Pcdh12 (Protocadherin-12) in Mus musculus

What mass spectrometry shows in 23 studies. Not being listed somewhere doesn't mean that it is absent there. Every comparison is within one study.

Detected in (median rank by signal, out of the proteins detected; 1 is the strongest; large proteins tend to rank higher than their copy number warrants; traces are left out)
  amniotic fluid | rank 180 of 530 (1 study)
  blood plasma | rank 550 of 1100 (5 studies, 190 to 800)
  ascites | rank 640 of 1500 (2 studies, 550 to 730)
  blood serum | rank 560 of 950 (2 studies, 470 to 650)
  glomeruli | rank 2300 of 9700 (1 study)
  mesangial cells | rank 1500 of 3500 (1 study)
  kidney glomerulus | rank 2900 of 8800 (1 study)
  liver endothelial cells | rank 2400 of 4100 (1 study)
  intestine | rank 3900 of 8000 (1 study)
  glomerulus | rank 3800 of 6300 (3 studies, 2800 to 4300)
  gonadal white adipocytes | rank 4800 of 7600 (1 study)

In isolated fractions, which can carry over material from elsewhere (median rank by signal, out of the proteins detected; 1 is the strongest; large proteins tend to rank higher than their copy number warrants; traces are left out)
  blood serum, depleted of abundant proteins | rank 330 of 1700 (2 studies, 200 to 470)

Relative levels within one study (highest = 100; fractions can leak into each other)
  mesangial cells 100, glomerular endothelial cells 8

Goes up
  membrane fraction of bone marrow cells from INR leukemic mice co-cultured with bone marrow endothelial cells; Compound 27 Elovl1 inhibitor (7 days) vs vehicle: 2.3x (n=3)
  medium conditioned for 24 h by gonadal white adipose tissue adipocytes from high-fat-diet-fed mice; medium from Atg7 knockout adipocytes vs medium from wild type adipocytes, both on high-fat diet: 2.3x (n=4)

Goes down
  amniotic fluid of mouse fetuses; day 17 vs day 15: 5.3x (n=3)
  amniotic fluid of mouse fetuses; day 17 vs day 11: 5.1x (n=3)
  blood plasma of haptoglobin-knockout mice; 12 days after Trypanosoma brucei brucei infection vs before infection, in haptoglobin-knockout mice: 2.1x (n=3)
  primary hepatocytes isolated from liver of adult male C57BL/6NTac mice and 2D-cultured vs liver of adult male C57BL/6NTac mice; 24 h 2D culture of primary hepatocytes vs whole liver: quantified only in Liver (n=8)
  24 h urine collections from adult LRP2(fl/fl);apoE-Cre mice; proximal tubule megalin deletion vs Cre-negative control, before cardiac arrest and CPR: 3x (n=2)

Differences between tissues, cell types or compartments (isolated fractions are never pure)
  Mus musculus; mesangial cells vs endothelial cells: 11x higher (n=5)

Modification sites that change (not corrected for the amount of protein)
  S902 phosphorylation (O55134): left ventricle tissue of adult mice; enalapril and metoprolol vs saline, in sham-operated mice: 1.9x lower (n=6)